Sus scrofa NP_001230751.1 – aflatoxin B1 aldehyde reductase member 2

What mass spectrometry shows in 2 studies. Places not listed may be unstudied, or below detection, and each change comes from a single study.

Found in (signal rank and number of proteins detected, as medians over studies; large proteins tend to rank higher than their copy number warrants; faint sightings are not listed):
heart | no. 1000 of 1700 (1 study)
skeletal muscle (thigh) | no. 1100 of 1700 (1 study)
skeletal muscle | no. 1300 of 2100 (1 study)